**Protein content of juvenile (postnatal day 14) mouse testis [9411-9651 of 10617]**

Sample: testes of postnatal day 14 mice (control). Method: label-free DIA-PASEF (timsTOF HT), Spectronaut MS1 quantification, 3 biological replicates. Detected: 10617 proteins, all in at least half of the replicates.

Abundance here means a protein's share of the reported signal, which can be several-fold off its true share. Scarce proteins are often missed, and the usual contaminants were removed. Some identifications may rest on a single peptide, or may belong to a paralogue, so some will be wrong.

| gene | protein name | amount (ppm) | seen in |
| --- | --- | --- | --- |
| Vmn2r9 | Vomeronasal 2, receptor 9 | 5.3 | 3/3 |
| Smo | Protein smoothened | 5.3 | 3/3 |
| Fhl4 | Four and a half LIM domains 4 | 5.3 | 3/3 |
| Wdr53 | WD repeat-containing protein 53 | 5.3 | 3/3 |
| Cyfip2 | Cytoplasmic FMR1-interacting protein 2 | 5.3 | 3/3 |
| Yif1a | Protein YIF1A | 5.3 | 3/3 |
| Morn5 | MORN repeat-containing protein 5 | 5.3 | 2/3 |
| Foxo6 | Forkhead box protein O6 | 5.3 | 3/3 |
| Mdm2 | E3 ubiquitin-protein ligase Mdm2 | 5.3 | 3/3 |
| Ighv1-55 | Immunoglobulin heavy variable 1-55 | 5.3 | 3/3 |
| Dock2 | Dedicator of cytokinesis protein 2 | 5.3 | 3/3 |
| Prkcz | Protein kinase C zeta type | 5.3 | 3/3 |
| Casp1 | Caspase-1 | 5.3 | 3/3 |
| Magohb | Mago nashi protein | 5.3 | 3/3 |
| Fbxo31 | F-box only protein 31 | 5.3 | 3/3 |
| Nudt1 | Oxidized purine nucleoside triphosphate hydrolase | 5.3 | 3/3 |
| Zfp777 | Zinc finger protein 777 | 5.3 | 3/3 |
| Slc25a26 | Mitochondrial S-adenosylmethionine carrier protein | 5.3 | 3/3 |
| Lancl3 | LanC-like protein 3 | 5.3 | 3/3 |
| Lin54 | Protein lin-54 homolog | 5.3 | 3/3 |
| Mrm1 | rRNA methyltransferase 1, mitochondrial | 5.3 | 3/3 |
| Nr1d2 | Nuclear receptor subfamily 1 group D member 2 | 5.3 | 3/3 |
| Sft2d3 | Vesicle transport protein SFT2C | 5.2 | 3/3 |
| Stra6 | Receptor for retinol uptake STRA6 | 5.2 | 3/3 |
| Hyls1 | Centriolar and ciliogenesis-associated protein HYLS1 | 5.2 | 3/3 |
| Slc35d1 | Nucleotide sugar transporter SLC35D1 | 5.2 | 3/3 |
| Snap91 | Clathrin coat assembly protein AP180 | 5.2 | 3/3 |
| Ppp2r3c | Serine/threonine-protein phosphatase 2A regulatory subunit B'' subunit gamma | 5.2 | 3/3 |
| Lox | Protein-lysine 6-oxidase | 5.2 | 3/3 |
| Tubgcp4 | Gamma-tubulin complex component 4 | 5.2 | 3/3 |
| Slc30a5 | Proton-coupled zinc antiporter SLC30A5 | 5.2 | 3/3 |
| Micu3 | Calcium uptake protein 3, mitochondrial | 5.2 | 3/3 |
| Pwwp2b | PWWP domain-containing protein 2B | 5.2 | 3/3 |
| Coq10a | Coenzyme Q10A | 5.2 | 3/3 |
| Mmd2 | Monocyte to macrophage differentiation factor 2 | 5.2 | 3/3 |
| Adck5 | Uncharacterized aarF domain-containing protein kinase 5 | 5.2 | 3/3 |
| Cabcoco1 | Ciliary-associated calcium-binding coiled-coil protein 1 | 5.2 | 2/3 |
| Mknk2 | MAP kinase-interacting serine/threonine-protein kinase 2 | 5.2 | 3/3 |
| Sowahd | Ankyrin repeat domain-containing protein SOWAHD | 5.2 | 3/3 |
| Mterf2 | Transcription termination factor 2, mitochondrial | 5.2 | 3/3 |
| Zim1 | Zinc finger, imprinted 1 | 5.2 | 3/3 |
| E4f1 | Transcription factor E4F1 | 5.2 | 3/3 |
| Retnla | Resistin-like alpha | 5.1 | 3/3 |
| Tmem117 | Transmembrane protein 117 | 5.1 | 3/3 |
| Usp36 | Ubiquitin carboxyl-terminal hydrolase 36 | 5.1 | 2/3 |
| Arg2 | Arginase-2, mitochondrial | 5.1 | 3/3 |
| Mbtps1 | Membrane-bound transcription factor site-1 protease | 5.1 | 3/3 |
| Tp53 | Cellular tumor antigen p53 | 5.1 | 3/3 |
| Tmem106c | Transmembrane protein 106C | 5.1 | 3/3 |
| Gpatch3 | G patch domain-containing protein 3 | 5.1 | 3/3 |
| Cdc42ep5 | Cdc42 effector protein 5 | 5.1 | 3/3 |
| Gemin7 | Gem-associated protein 7 | 5.1 | 3/3 |
| Setd5 | Histone-lysine N-methyltransferase SETD5 | 5.1 | 3/3 |
| Xpr1 | Solute carrier family 53 member 1 | 5.1 | 3/3 |
| Lmo7 | LIM domain only 7 | 5.1 | 3/3 |
| Rce1 | CAAX prenyl protease 2 | 5.1 | 3/3 |
| Ssbp2 | Single-stranded DNA-binding protein 2 | 5.1 | 3/3 |
| Def6 | Differentially expressed in FDCP 6 | 5.1 | 2/3 |
| Sp4 | Transcription factor Sp4 | 5.1 | 3/3 |
| Agbl2 | Cytosolic carboxypeptidase 2 | 5.1 | 3/3 |
| Drc3 | Dynein regulatory complex subunit 3 | 5.1 | 3/3 |
| Usp54 | Ubiquitin carboxyl-terminal hydrolase 54 | 5.1 | 3/3 |
| Ighv1-39 | Immunoglobulin heavy variable 1-39 | 5.1 | 2/3 |
| Vstm4 | V-set and transmembrane domain-containing protein 4 | 5.1 | 3/3 |
| Calm4 | Calmodulin-4 | 5.1 | 3/3 |
| Rhox2c | Reproductive homeobox 2C | 5.1 | 3/3 |
| Slc25a33 | Solute carrier family 25 member 33 | 5.1 | 3/3 |
| Mms22l | Protein MMS22-like | 5.1 | 3/3 |
| Msh4 | MutS protein homolog 4 | 5 | 3/3 |
| Trim65 | E3 ubiquitin-protein ligase TRIM65 | 5 | 3/3 |
| Hmga2 | High mobility group protein HMGI-C | 5 | 3/3 |
| Rnf4 | E3 ubiquitin-protein ligase RNF4 | 5 | 3/3 |
| Mustn1 | Musculoskeletal embryonic nuclear protein 1 | 5 | 3/3 |
| Nap1l3 | Nucleosome assembly protein 1-like 3 | 5 | 3/3 |
| Gramd1b | Protein Aster-B | 5 | 3/3 |
| Ppp1r14bl | Protein phosphatase 1 regulatory subunit 14 | 5 | 3/3 |
| Idnk | Probable gluconokinase | 5 | 3/3 |
| Klhdc8b | Kelch domain-containing protein 8B | 5 | 3/3 |
| Orc1 | Origin recognition complex subunit 1 | 5 | 3/3 |
| Tm7sf3 | Transmembrane 7 superfamily member 3 | 5 | 3/3 |
| Pappa | Pappalysin-1 | 5 | 3/3 |
| Klhl29 | Kelch-like protein 29 | 5 | 3/3 |
| Zfp869 | Zinc finger protein 869 | 5 | 3/3 |
| Asb6 | Ankyrin repeat and SOCS box protein 6 | 5 | 3/3 |
| Cables2 | CDK5 and ABL1 enzyme substrate 2 | 5 | 3/3 |
| Mtrf1 | Peptide chain release factor 1, mitochondrial | 5 | 3/3 |
| Klhl23 | Kelch-like protein 23 | 5 | 3/3 |
| Serpina3i | Serine (or cysteine) peptidase inhibitor, clade A, member 3I | 5 | 3/3 |
| Mllt6 | Myeloid/lymphoid or mixed-lineage leukemia | 5 | 3/3 |
| Spag17 | Sperm-associated antigen 17 | 5 | 3/3 |
| Tfcp2l1 | Transcription factor CP2-like protein 1 | 5 | 3/3 |
| Birc5 | Baculoviral IAP repeat-containing protein 5 | 5 | 3/3 |
| Alg9 | Alpha-1,2-mannosyltransferase ALG9 | 5 | 3/3 |
| Jade2 | E3 ubiquitin-protein ligase Jade-2 | 5 | 3/3 |
| Pcdh1 | Protocadherin 1 | 4.9 | 3/3 |
| Bfar | Bifunctional apoptosis regulator | 4.9 | 3/3 |
| Tnni3 | Troponin I, cardiac muscle | 4.9 | 3/3 |
| Pdik1l | Serine/threonine-protein kinase PDIK1L | 4.9 | 3/3 |
| Epc1 | Enhancer of polycomb homolog 1 | 4.9 | 3/3 |
| Syn2 | Synapsin-2 | 4.9 | 3/3 |
| Mad2l1bp | MAD2L1-binding protein | 4.9 | 3/3 |
| Pld1 | Phospholipase D1 | 4.9 | 3/3 |
| Depdc7 | DEP domain-containing protein 7 | 4.9 | 3/3 |
| Csgalnact2 | Chondroitin sulfate N-acetylgalactosaminyltransferase 2 | 4.9 | 3/3 |
| Loxl3 | Lysyl oxidase homolog 3 | 4.9 | 3/3 |
| Btg3 | Protein BTG3 | 4.9 | 3/3 |
| Mctp2 | Multiple C2 and transmembrane domain-containing protein 2 | 4.9 | 3/3 |
| Ahr | Aryl hydrocarbon receptor | 4.9 | 3/3 |
| Nscme3l | Mage-g2 | 4.9 | 3/3 |
| Trim23 | E3 ubiquitin-protein ligase TRIM23 | 4.9 | 3/3 |
| Igkv4-80 | Immunoglobulin kappa variable 4-80 | 4.9 | 3/3 |
| Zbtb17 | Zinc finger and BTB domain-containing protein 17 | 4.9 | 3/3 |
| Dkkl1 | Dickkopf-like protein 1 | 4.9 | 3/3 |
| Mfsd10 | Major facilitator superfamily domain-containing protein 10 | 4.9 | 3/3 |
| Cyp39a1 | 24-hydroxycholesterol 7-alpha-hydroxylase | 4.9 | 3/3 |
| Zfp442 | Zinc finger protein 442 | 4.9 | 3/3 |
| Rflnb | Refilin-B | 4.9 | 3/3 |
| Zfp62 | Zinc finger protein 62 | 4.9 | 3/3 |
| Megf9 | Multiple epidermal growth factor-like domains protein 9 | 4.9 | 3/3 |
| Ano6 | Anoctamin-6 | 4.9 | 3/3 |
| Acr | Acrosin | 4.9 | 3/3 |
| Oma1 | Metalloendopeptidase OMA1, mitochondrial | 4.8 | 3/3 |
| Evi2b | Protein EVI2B | 4.8 | 2/3 |
| Snapc1 | snRNA-activating protein complex subunit 1 | 4.8 | 3/3 |
| Pdk4 | [Pyruvate dehydrogenase (acetyl-transferring)] kinase isozyme 4, mitochondrial | 4.8 | 3/3 |
| Cbx6 | Chromobox protein homolog 6 | 4.8 | 3/3 |
| Vangl1 | Vang-like protein 1 | 4.8 | 3/3 |
| Zmynd19 | Zinc finger MYND domain-containing protein 19 | 4.8 | 3/3 |
| Fam234b | Protein FAM234B | 4.8 | 3/3 |
| Irf2 | Interferon regulatory factor 2 | 4.8 | 3/3 |
| Gtf3a | Transcription factor IIIA | 4.8 | 3/3 |
| Cd36 | Platelet glycoprotein 4 | 4.8 | 3/3 |
| Podxl2 | Podocalyxin-like protein 2 | 4.8 | 3/3 |
| Elapor1 | Endosome/lysosome-associated apoptosis and autophagy regulator 1 | 4.8 | 3/3 |
| Myl11 | Myosin regulatory light chain 11 | 4.8 | 3/3 |
| Rsad1 | Radical S-adenosyl methionine domain-containing protein 1, mitochondrial | 4.8 | 2/3 |
| Spmip1 | Protein SPMIP1 | 4.8 | 3/3 |
| Rrad | GTP-binding protein RAD | 4.8 | 3/3 |
| Gm6268 | Predicted gene 6268 | 4.8 | 3/3 |
| Gen1 | Flap endonuclease GEN homolog 1 | 4.8 | 3/3 |
| Ripor2 | Rho family-interacting cell polarization regulator 2 | 4.8 | 3/3 |
| Syt7 | Synaptotagmin-7 | 4.8 | 3/3 |
| Neb | Nebulin | 4.8 | 3/3 |
| Akr1c19 | Aldo-keto reductase family 1, member C19 | 4.8 | 2/3 |
| Zcchc2 | Zinc finger CCHC domain-containing protein 2 | 4.8 | 3/3 |
| Tmem181a | Transmembrane protein 181A | 4.8 | 3/3 |
| Cpeb4 | Cytoplasmic polyadenylation element-binding protein 4 | 4.8 | 3/3 |
| Fmo4 | Dimethylaniline monooxygenase [N-oxide-forming] 4 | 4.8 | 3/3 |
| Ptcd1 | Pentatricopeptide repeat-containing protein 1, mitochondrial | 4.8 | 3/3 |
| Fam83h | Protein FAM83H | 4.8 | 3/3 |
| Ica1l | Islet cell autoantigen 1-like protein | 4.7 | 3/3 |
| Igkv4-72 | Immunoglobulin kappa chain variable 4-72 | 4.7 | 3/3 |
| Tesk2 | Dual specificity testis-specific protein kinase 2 | 4.7 | 3/3 |
| Igkv12-41 | Immunoglobulin kappa chain variable 12-41 | 4.7 | 3/3 |
| Sphkap | A-kinase anchor protein SPHKAP | 4.7 | 3/3 |
| Ptdss1 | Phosphatidylserine synthase 1 | 4.7 | 3/3 |
| Itga3 | Integrin alpha-3 | 4.7 | 3/3 |
| Emp3 | Epithelial membrane protein 3 | 4.7 | 3/3 |
| Herpud1 | Homocysteine-responsive endoplasmic reticulum-resident ubiquitin-like domain member 1 protein | 4.7 | 3/3 |
| Kat14 | Cysteine-rich protein 2-binding protein | 4.7 | 3/3 |
| Dgat1 | Diacylglycerol O-acyltransferase 1 | 4.7 | 3/3 |
| Cfhr1 | Complement factor H-related 1 | 4.7 | 2/3 |
| Fam185a | Protein FAM185A | 4.7 | 3/3 |
| Nol3 | Nucleolar protein 3 | 4.7 | 3/3 |
| Ptprj | Receptor-type tyrosine-protein phosphatase eta | 4.7 | 3/3 |
| Axdnd1 | Axonemal dynein light chain domain-containing protein 1 | 4.7 | 3/3 |
| Cdkn2d | Cyclin-dependent kinase 4 inhibitor D | 4.7 | 3/3 |
| Spns1 | Protein spinster homolog 1 | 4.7 | 3/3 |
| Cfap184 | Cilia- and flagella-associated protein 184 | 4.7 | 3/3 |
| Cpeb3 | Cytoplasmic polyadenylation element-binding protein 3 | 4.7 | 3/3 |
| Dalrd3 | DALR anticodon-binding domain-containing protein 3 | 4.7 | 3/3 |
| Morn1 | MORN repeat-containing 1 | 4.7 | 3/3 |
| Fcrls | Fc receptor-like S, scavenger receptor | 4.7 | 3/3 |
| Fam83d | Protein FAM83D | 4.6 | 3/3 |
| Zfy1 | Zinc finger Y-chromosomal protein 1 | 4.6 | 3/3 |
| Cfap97 | Cilia- and flagella-associated protein 97 | 4.6 | 3/3 |
| Nol12 | Nucleolar protein 12 | 4.6 | 3/3 |
| Mlf1 | Myeloid leukemia factor 1 | 4.6 | 3/3 |
| Tmem177 | Transmembrane protein 177 | 4.6 | 3/3 |
| Nradd | Death domain-containing membrane protein NRADD | 4.6 | 3/3 |
| Slc41a3 | Solute carrier family 41 member 3 | 4.6 | 3/3 |
| Amy2a5 | Pancreatic alpha-amylase 2a5 | 4.6 | 3/3 |
| Mycb | Protein B-Myc | 4.6 | 3/3 |
| Zbtb45 | Zinc finger and BTB domain-containing protein 45 | 4.6 | 3/3 |
| Fkbp11 | Peptidyl-prolyl cis-trans isomerase FKBP11 | 4.6 | 3/3 |
| Coro2b | Coronin-2B | 4.6 | 3/3 |
| Dnase1l1 | Deoxyribonuclease-1-like 1 | 4.6 | 3/3 |
| Phf12 | PHD finger protein 12 | 4.6 | 3/3 |
| Wwp1 | NEDD4-like E3 ubiquitin-protein ligase WWP1 | 4.6 | 3/3 |
| Lipo3 | Lipase | 4.6 | 3/3 |
| Serac1 | Protein SERAC1 | 4.6 | 3/3 |
| Itgb8 | Integrin beta-8 | 4.6 | 3/3 |
| Tbx2 | T-box transcription factor TBX2 | 4.6 | 3/3 |
| Hmgxb3 | HMG box domain-containing 3 | 4.6 | 3/3 |
| Chpf2 | Hexosyltransferase | 4.6 | 3/3 |
| Znf827 | Zinc finger protein 827 | 4.6 | 3/3 |
| Mid1 | E3 ubiquitin-protein ligase Midline-1 | 4.6 | 3/3 |
| Hsf2 | Heat shock factor protein 2 | 4.6 | 3/3 |
| Ccdc157 | Coiled-coil domain-containing protein 157 | 4.6 | 3/3 |
| Klf16 | Krueppel-like factor 16 | 4.6 | 3/3 |
| Adss1 | Adenylosuccinate synthetase isozyme 1 | 4.6 | 3/3 |
| Arhgap25 | Rho GTPase-activating protein 25 | 4.6 | 3/3 |
| Tob1 | Protein Tob1 | 4.6 | 3/3 |
| Ccdc137 | Coiled-coil domain-containing protein 137 | 4.6 | 3/3 |
| Dynlt1a | Dynein light chain Tctex-type 1A | 4.5 | 3/3 |
| Serpinb9d | Serine (Or cysteine) peptidase inhibitor, clade B, member 9D | 4.5 | 3/3 |
| Col11a1 | Collagen alpha-1(XI) chain | 4.5 | 3/3 |
| Bmp1 | Bone morphogenetic protein 1 | 4.5 | 2/3 |
| 1700088E04Rik | RIKEN cDNA 1700088E04 gene | 4.5 | 3/3 |
| Bicd1 | Protein bicaudal D homolog 1 | 4.5 | 3/3 |
| Tspan7 | Tetraspanin-7 | 4.5 | 3/3 |
| Ap1m2 | AP-1 complex subunit mu-2 | 4.5 | 3/3 |
| Kitlg | Kit ligand | 4.5 | 3/3 |
| Gli3 | Transcriptional activator GLI3 | 4.5 | 3/3 |
| Prom2 | Prominin-2 | 4.5 | 3/3 |
| Proz | Vitamin K-dependent protein Z | 4.5 | 3/3 |
| Pnliprp1 | Inactive pancreatic lipase-related protein 1 | 4.5 | 3/3 |
| Dhdds | Dehydrodolichyl diphosphate synthase complex subunit Dhdds | 4.5 | 3/3 |
| Med13l | Mediator of RNA polymerase II transcription subunit 13-like | 4.5 | 2/3 |
| Tmem175 | Endosomal/lysosomal proton channel TMEM175 | 4.5 | 3/3 |
| Epm2a | Laforin | 4.5 | 2/3 |
| Tent5a | Terminal nucleotidyltransferase 5A | 4.5 | 3/3 |
| Purg | Purine-rich element-binding protein gamma | 4.5 | 3/3 |
| Ankrd45 | Ankyrin repeat domain-containing protein 45 | 4.5 | 3/3 |
| Serpini1 | Neuroserpin | 4.5 | 3/3 |
| Lcmt2 | tRNA wybutosine-synthesizing protein 4 | 4.5 | 3/3 |
| Them6 | Protein THEM6 | 4.5 | 3/3 |
| mt-Nd2 | NADH-ubiquinone oxidoreductase chain 2 | 4.5 | 3/3 |
| Ccbe1 | Collagen and calcium-binding EGF domain-containing protein 1 | 4.5 | 3/3 |
| Efna5 | Ephrin-A5 | 4.5 | 3/3 |
| Rwdd3 | RWD domain-containing protein 3 | 4.5 | 3/3 |
| Rassf1 | Ras association domain-containing protein 1 | 4.4 | 3/3 |
| Znf800 | Zinc finger protein 800 | 4.4 | 3/3 |
| Lsm10 | U7 snRNA-associated Sm-like protein LSm10 | 4.4 | 3/3 |
| Plcxd3 | PI-PLC X domain-containing protein 3 | 4.4 | 3/3 |
| Airim | AFG2-interacting ribosome maturation factor | 4.4 | 3/3 |
| Ino80b | INO80 complex subunit B | 4.4 | 3/3 |
| Cdkn2a | Tumor suppressor ARF | 4.4 | 3/3 |
| Ino80 | Chromatin-remodeling ATPase INO80 | 4.4 | 3/3 |
| Zfp266 | Zinc finger protein 266 | 4.4 | 3/3 |
| Znrf1 | E3 ubiquitin-protein ligase ZNRF1 | 4.4 | 3/3 |